Proteasome inhibitor PI31 subunit (PSMF1), Homo sapiens (entries 1 to 269 of 807)

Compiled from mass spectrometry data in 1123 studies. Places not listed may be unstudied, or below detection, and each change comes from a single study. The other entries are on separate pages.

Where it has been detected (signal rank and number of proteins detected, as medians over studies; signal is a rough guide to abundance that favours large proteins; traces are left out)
reticulocytes | rank 140 of 1200 (1 study)
HEK293A cells | rank 290 of 4400 (1 study)
VL-17A cells | rank 370 of 6100 (1 study)
bone marrow reticulocytes | rank 200 of 1700 (1 study)
PSN1 cells | rank 470 of 8900 (1 study)
lens | rank 160 of 880 (2 studies, 140 to 180)
red blood cells | rank 130 of 490 (7 studies, 62 to 220)
LX-2 cells | rank 490 of 7300 (2 studies, 490 to 500)
blood | rank 270 of 2000 (2 studies, 240 to 300)
EA.hy926 cells | rank 640 of 7900 (2 studies, 440 to 840)
MFM223 and MDA-MB-231 cells | rank 610 of 6900 (1 study)
intervertebral disc | rank 280 of 1400 (1 study)
bronchoalveolar lavage fluid | rank 490 of 3200 (2 studies, 280 to 710)
SK-MEL-147 cells | rank 800 of 8000 (1 study)
jejunal enteroids | rank 760 of 6700 (1 study)
SK-BR-3 cells | rank 700 of 5600 (3 studies, 460 to 2000)
imBMEP-A cells | rank 560 of 3500 (1 study)
infected red blood cells (Plasmodium falciparum with Homo sapiens) | rank 420 of 1900 (1 study)
carotid atherosclerotic plaque | rank 660 of 4400 (1 study)
mobilized peripheral blood CD34+ cells | rank 920 of 8300 (1 study)
jejunal mucosa | rank 820 of 6400 (1 study)
prostate cancer organoids | rank 860 of 7100 (1 study)
BLM cells | rank 910 of 7700 (1 study)
Flp-In T-REx 293 cells | rank 950 of 8300 (1 study)
aortic smooth muscle cells | rank 760 of 5300 (1 study)
pancreatic cancer cells | rank 890 of 7000 (2 studies, 680 to 1100)
HL-60 cells | rank 790 of 5400 (5 studies, 340 to 3100)
intervertebral disc (Homo sapiens with Mycobacterium tuberculosis) | rank 420 of 1400 (1 study)
skeletal muscle myotubes | rank 670 of 3600 (1 study)
ES-2 cells | rank 780 of 4800 (1 study)
HEK293T cells (Homo sapiens with Severe acute respiratory syndrome coronavirus 2) | rank 830 of 5200 (1 study)
lung adenocarcinoma cells | rank 960 of 7100 (2 studies, 810 to 1100)
leukemic stem/progenitor cells | rank 1000 of 7800 (1 study)
HCC1937 cells | rank 760 of 4100 (1 study)
SW1463 cells | rank 1100 of 8600 (1 study)
OVSAHO cells | rank 870 of 5000 (1 study)
leukocytes | rank 370 of 880 (1 study)
MOLM-13 cells | rank 870 of 4800 (4 studies, 650 to 2500)
articular chondrocytes | rank 1100 of 7200 (1 study)
H1299 cells | rank 1100 of 7300 (3 studies, 320 to 1200)
C3A cells | rank 750 of 3400 (1 study)
A549 cells (Homo sapiens with Influenza A virus) | rank 1100 of 7100 (4 studies, 880 to 3300)
A549 cells (Homo sapiens with Influenza B virus) | rank 940 of 5300 (1 study)
DU145 cells | rank 1000 of 6200 (2 studies, 710 to 1300)
coronary artery endothelial cells | rank 890 of 4800 (2 studies, 620 to 1200)
anterior lens capsule | rank 960 of 5500 (1 study)
CD4+ T cells | rank 1200 of 7700 (3 studies, 790 to 4400)
lymphoma cell lines | rank 1300 of 9100 (1 study)
A549-ACE2 cells (Homo sapiens with Severe acute respiratory syndrome-related coronavirus) | rank 1000 of 5700 (1 study)
KM12C cells | rank 1100 of 6800 (1 study)
Huh-7 Lunet cells | rank 710 of 2700 (1 study)
AC16 cells | rank 1100 of 6500 (2 studies)
NCI-H660 cells | rank 1300 of 9500 (1 study)
A2780 cells | rank 1200 of 7300 (3 studies, 700 to 2500)
HBEC3-KT cells | rank 950 of 4600 (1 study)
QBI-293 cells | rank 1200 of 7000 (1 study)
T-REx-293 cells | rank 1200 of 7100 (2 studies, 1000 to 1400)
HepG2 cells | rank 1100 of 6200 (19 studies, middle half 790 to 1900)
JHOC-5 cells | rank 1200 of 6900 (2 studies, 700 to 1700)
IGROV1 cells | rank 1000 of 5200 (1 study)
CaOV3 cells | rank 1000 of 5000 (1 study)
LP-1 cells | rank 1300 of 8100 (1 study)
neural stem cells | rank 1300 of 8400 (2 studies, 1100 to 1600)
HUVEC-CS cells | rank 1100 of 5900 (1 study)
epidermis of skin equivalent | rank 910 of 3700 (1 study)
Merkel cell carcinoma xenograft tumor (Homo sapiens with Mus musculus) | rank 1600 of 11000 (1 study)
subcutaneous adipose tissue | rank 980 of 3900 (3 studies, 640 to 990)
colorectal adenoma | rank 1100 of 5200 (2 studies, 950 to 1300)
OPM-2 cells | rank 1400 of 8100 (1 study)
cholangiocytes | rank 1400 of 7500 (1 study)
jejunal enterocytes | rank 1200 of 6200 (1 study)
iPSC-derived midbrain dopaminergic neurons | rank 1300 of 6800 (2 studies, 1100 to 1500)
WPMY-1 cells | rank 890 of 3100 (1 study)
Jurkat cells | rank 1300 of 6200 (17 studies, middle half 1100 to 2000)
T24 cells | rank 1200 of 5700 (3 studies, 500 to 2300)
adrenal gland | rank 1300 of 6300 (3 studies, 690 to 1800)
mural thrombus | rank 680 of 1700 (1 study)
HD-MB03 cells | rank 1100 of 4300 (2 studies, 540 to 1600)
NCI-H1975 cells | rank 1200 of 5500 (2 studies, 560 to 1900)
SW620 cells | rank 1200 of 5000 (6 studies, 380 to 1800)
intestinal epithelial cell monolayers | rank 1300 of 5500 (1 study)
hTERT RPE-1 cells | rank 1400 of 7100 (3 studies, 1400 to 2800)
iPSC-derived neurons | rank 1400 of 6900 (5 studies, 1000 to 1700)
naive T cells | rank 1300 of 5400 (1 study)
melanoma tumor | rank 900 of 2700 (1 study)
endometrium | rank 1100 of 4000 (1 study)
LS180 cells | rank 1800 of 11000 (1 study)
PC-3 cells | rank 1300 of 5800 (10 studies, middle half 1100 to 1500)
SW480 cells | rank 1400 of 6500 (9 studies, middle half 1100 to 2300)
medulloblastoma tumor | rank 1600 of 8300 (1 study)
medulloblastoma | rank 1600 of 7700 (2 studies, 1500 to 1600)
Huh7 cells (Homo sapiens with Poliovirus) | rank 750 of 1800 (1 study)
anus | rank 900 of 2600 (1 study)
stem cell-derived cerebral organoids | rank 1300 of 5600 (1 study)
trophectoderm-like cells | rank 1700 of 8600 (1 study)
thrombus | rank 750 of 1800 (2 studies, 500 to 1000)
CHLA-266 cells | rank 940 of 2700 (1 study)
Flp-In 293 cells | rank 1600 of 7700 (1 study)
MEG-01 cells | rank 1500 of 7300 (2 studies, 1200 to 1900)
Ramos cells | rank 1300 of 5400 (4 studies, 680 to 2300)
SNU-387 cells | rank 1400 of 6300 (2 studies, 900 to 2000)
frontal lobe | rank 990 of 3000 (1 study)
bone marrow mesenchymal progenitor cells | rank 1100 of 3500 (1 study)
hematopoietic stem cells | rank 1100 of 3500 (1 study)
skeletal muscle | rank 920 of 2600 (10 studies, middle half 890 to 1200)
endothelial colony forming cells | rank 1700 of 8300 (1 study)
tear fluid | rank 1000 of 3000 (5 studies, 780 to 2100)
giant cell tumor of bone cells | rank 1500 of 7000 (1 study)
epithelial cells | rank 980 of 2900 (1 study)
colorectal cancer organoids | rank 1500 of 6200 (3 studies, 770 to 1600)
aortic valve | rank 1100 of 3800 (1 study)
high-grade glioma | rank 1100 of 3500 (2 studies, 440 to 1700)
teratoma | rank 1100 of 3400 (1 study)
HEK293 cells | rank 1400 of 6000 (47 studies, middle half 1100 to 1800)
sonicate fluid | rank 590 of 1000 (1 study)
cultured breast cell line | rank 1600 of 6900 (1 study)
HEK293T cells | rank 1400 of 5400 (42 studies, middle half 840 to 1700)
Huh7 cells (Homo sapiens with Zika virus) | rank 800 of 1800 (1 study)
WaGa cells (Homo sapiens with Merkel cell polyomavirus) | rank 1200 of 4200 (1 study)
JeKo-1 cells | rank 1400 of 5500 (1 study)
Huh7 xenograft tumor (Homo sapiens with Mus musculus) | rank 1300 of 4400 (1 study)
glioblastoma cells | rank 1500 of 6400 (5 studies, 1100 to 4400)
NCI-H292 cells | rank 1500 of 6000 (1 study)
iPSC-derived astrocytes | rank 1600 of 6900 (3 studies, 1500 to 2600)
low-grade serous ovarian carcinoma cell lines | rank 1400 of 5500 (1 study)
MDA-MB-415 cells | rank 1200 of 4000 (1 study)
perirhinal cortex | rank 1300 of 4900 (1 study)
NCI-H1650 cells | rank 1100 of 3300 (1 study)
K562 cells | rank 1500 of 5900 (23 studies, middle half 1200 to 2600)
EGI-1 cells | rank 1500 of 5800 (1 study)
pancreatic islets | rank 1400 of 5200 (2 studies, 1100 to 1700)
MM.1S cells | rank 1500 of 6400 (6 studies, 1200 to 2900)
coronary artery smooth muscle cells | rank 1200 of 3800 (1 study)
SCC61 cells | rank 1100 of 3300 (1 study)
COR-L24 cells | rank 1800 of 8500 (1 study)
A549 cells | rank 1600 of 6300 (27 studies, middle half 1200 to 2400)
LNCaP cells | rank 1500 of 6100 (6 studies, 1200 to 2100)
A1847 cells | rank 1300 of 4400 (1 study)
UT-7 cells | rank 1500 of 5900 (1 study)
regulatory T cells | rank 1100 of 3100 (1 study)
memory T cells | rank 1500 of 5500 (1 study)
CD3+ T cells | rank 1100 of 3100 (1 study)
A375 cells | rank 1500 of 5900 (12 studies, middle half 1300 to 2300)
KM12SM cells | rank 1600 of 6700 (1 study)
Huh7 cells | rank 1700 of 7200 (11 studies, middle half 1200 to 2500)
brain | rank 1400 of 4700 (5 studies, 920 to 2400)
bile | rank 900 of 2000 (2 studies, 720 to 1100)
middle temporal gyrus | rank 1100 of 3200 (1 study)
gingival fibroblasts (Homo sapiens with Human alphaherpesvirus 1) | rank 1400 of 5200 (1 study)
BJ-5ta cells | rank 1600 of 6400 (1 study)
brain organoids (Homo sapiens with Oropouche virus) | rank 1500 of 5200 (1 study)
tear fluid and conjunctival cells | rank 670 of 1100 (1 study)
placenta | rank 1000 of 2500 (1 study)
CuFi-5 cells | rank 1200 of 3700 (1 study)
lentoid bodies | rank 1900 of 8700 (1 study)
HEK293 Flp-In cells | rank 1900 of 8400 (1 study)
germinal vesicle oocytes | rank 1600 of 6000 (1 study)
U251 cells | rank 1500 of 5400 (3 studies, 1400 to 2700)
aortic endothelial cells | rank 1900 of 8600 (1 study)
sensorimotor cortex | rank 1200 of 3200 (1 study)
SH-SY5Y cells | rank 1800 of 7500 (12 studies, middle half 1500 to 2800)
AMO-1 cells | rank 1500 of 5300 (1 study)
skull | rank 1500 of 5100 (1 study)
colon cancer cells | rank 1600 of 6100 (1 study)
peripheral blood leukocytes | rank 1300 of 4100 (1 study)
HK-2 cells (Homo sapiens with Severe acute respiratory syndrome coronavirus 2) | rank 1400 of 4300 (1 study)
VCaP cells | rank 1600 of 6300 (2 studies, 760 to 2500)
blood outgrowth endothelial cells | rank 1900 of 8300 (1 study)
SKOV3-IP1 cells | rank 1700 of 6300 (1 study)
bone marrow mesenchymal stromal cells | rank 1600 of 5800 (1 study)
iPSC-derived astrocytes (Homo sapiens with JC polyomavirus) | rank 1800 of 7600 (1 study)
UM-UC-3 cells | rank 1400 of 4100 (2 studies, 820 to 1900)
conventional CD4+ T cells | rank 1100 of 3000 (1 study)
patient-derived glioblastoma cells | rank 1300 of 4100 (1 study)
brain endothelial cells | rank 2000 of 8500 (1 study)
exocrine pancreas | rank 1600 of 5800 (2 studies, 1400 to 1800)
MOLT-4 cells | rank 1600 of 5600 (2 studies)
sperm | rank 1100 of 2600 (9 studies, middle half 990 to 1300)
skull bone marrow | rank 1400 of 4300 (1 study)
NIH:OVCAR-3 cells | rank 1500 of 4900 (1 study)
synovial fibroblasts | rank 1600 of 6000 (1 study)
MKL-1 cells (Homo sapiens with Merkel cell polyomavirus) | rank 1300 of 3900 (1 study)
SNU-423 cells | rank 1700 of 6600 (1 study)
Huh1 cells | rank 1600 of 5900 (2 studies, 1100 to 2200)
lung endothelial cells | rank 2000 of 8500 (1 study)
limbal epithelial stem cells | rank 1400 of 4100 (1 study)
kidney endothelial cells | rank 2000 of 8500 (1 study)
OV81.2 cells | rank 1800 of 7200 (1 study)
LS174T cells | rank 1500 of 4700 (2 studies, 960 to 2000)
liver endothelial cells | rank 2000 of 8400 (1 study)
H1975 cells | rank 1200 of 3000 (1 study)
dentate gyrus | rank 1500 of 4900 (1 study)
melanoma | rank 1800 of 7300 (3 studies, 1300 to 3200)
SK-HEP-1 cells | rank 1300 of 3600 (1 study)
HCT-15 cells | rank 1700 of 5900 (2 studies, 1600 to 1700)
stratum corneum | rank 1300 of 3500 (1 study)
SCC13 cells | rank 1400 of 4400 (1 study)
kidney | rank 1400 of 4200 (4 studies, 920 to 2000)
CD34+ bone marrow cells | rank 1400 of 4100 (1 study)
bronchial epithelial cells | rank 1600 of 5500 (1 study)
pancreas | rank 1500 of 4500 (5 studies, 720 to 2000)
osteoblasts | rank 1800 of 7100 (1 study)
HaCaT cells (Homo sapiens with Human alphaherpesvirus 1) | rank 1700 of 5800 (1 study)
BT-474 cells | rank 1700 of 5800 (4 studies, 720 to 2600)
N/TERT keratinocytes | rank 1500 of 4700 (1 study)
osteosarcoma cells | rank 1900 of 7100 (1 study)
head and neck squamous cell carcinoma tumor | rank 2100 of 9200 (1 study)
SW480 and SW620 cells | rank 1300 of 3700 (1 study)
cardiac endothelial cells | rank 2000 of 8400 (1 study)
KGN cells | rank 1400 of 4100 (3 studies, 1400 to 2400)
U2OS cells | rank 1800 of 6400 (15 studies, middle half 1600 to 2600)
brainstem | rank 1400 of 4000 (1 study)
MO3.13 cells | rank 1300 of 3200 (1 study)
patient-derived tumoroids | rank 1800 of 6600 (1 study)
skin | rank 1400 of 3700 (7 studies, 1000 to 2000)
HUVEC | rank 2000 of 7500 (4 studies, 1400 to 2100)
OE33 cells | rank 1500 of 4600 (2 studies, 1300 to 1700)
KURAMOCHI cells | rank 1600 of 5100 (1 study)
adrenal medulla | rank 1100 of 2400 (1 study)
entorhinal cortex | rank 1600 of 4800 (1 study)
T47D cells | rank 1600 of 4800 (7 studies, 620 to 2600)
LM3 cells | rank 1700 of 5300 (1 study)
induced pluripotent stem cells | rank 2000 of 7700 (16 studies, middle half 1700 to 2400)
glioblastoma tumor | rank 1300 of 3100 (1 study)
SUM159PT cells | rank 1700 of 5600 (5 studies, 1600 to 3100)
urinary bladder | rank 1600 of 4600 (1 study)
RC-K8 cells | rank 2000 of 7800 (1 study)
MDA-MB-468 cells | rank 1800 of 6200 (4 studies, 1400 to 2700)
293T cells (Homo sapiens with Severe acute respiratory syndrome coronavirus 2) | rank 2000 of 7600 (1 study)
HT-29 cells | rank 2000 of 7500 (5 studies, 1300 to 4500)
1321N1 cells | rank 2400 of 11000 (1 study)
T cells | rank 1400 of 3700 (5 studies, 1000 to 2100)
chronic lymphocytic leukemia cells | rank 1400 of 3800 (3 studies, 1400 to 1600)
induced neurons | rank 1800 of 5900 (5 studies, 1100 to 2600)
RD cells | rank 2000 of 7700 (2 studies, 1300 to 2800)
HaCaT cells | rank 1500 of 3900 (7 studies, 720 to 1800)
MCF10A cells | rank 1600 of 4500 (10 studies, middle half 1400 to 2000)
placenta barrier model | rank 2000 of 7000 (1 study)
vertebra | rank 1800 of 5700 (1 study)
MelJuSo cells | rank 1700 of 5000 (2 studies, 1200 to 2200)
skeletal muscle fibers | rank 1100 of 2200 (1 study)
Tig120 fibroblasts | rank 1400 of 3500 (1 study)
neural progenitor cells | rank 2000 of 7300 (3 studies, 1800 to 3400)
PC-3 and PC-3M cells | rank 1200 of 2600 (1 study)
HPDE cells | rank 1200 of 2500 (1 study)
double-positive cells | rank 1800 of 5800 (1 study)
HFF-1 cells | rank 1800 of 5400 (3 studies, 1100 to 3000)
stem cell-derived islets | rank 1600 of 4700 (1 study)
olfactory mucosa | rank 1400 of 3300 (1 study)
DLD-1 cells | rank 1600 of 4600 (7 studies, 870 to 2000)
neurons | rank 1800 of 5800 (1 study)
tonsil | rank 1400 of 3600 (2 studies, 1100 to 1800)
surgical drain fluid | rank 990 of 1700 (1 study)
hESC-derived organoids | rank 2000 of 7200 (1 study)
OCI-Ly1 cells | rank 2100 of 7900 (1 study)
temporal artery | rank 1600 of 4200 (1 study)
LN-18 cells | rank 1200 of 2300 (1 study)
IMR-90 cells | rank 2100 of 7500 (1 study)
trigeminal ganglion | rank 1200 of 2300 (1 study)
Caco-2 cells | rank 1800 of 5200 (5 studies, 1100 to 3400)
liver metastasis | rank 2000 of 7000 (1 study)
SW1990 cells | rank 2000 of 7000 (1 study)
cardiac fibroblasts | rank 1500 of 3900 (1 study)
ABC-1 cells | rank 1400 of 3300 (1 study)
SUP-T1 cells | rank 1300 of 2700 (2 studies, 750 to 1800)
CA1 region of hippocampus | rank 1800 of 5300 (1 study)
Ewing sarcoma cells | rank 2100 of 7300 (1 study)
spleen | rank 1400 of 3200 (1 study)
pelvis | rank 1800 of 5400 (1 study)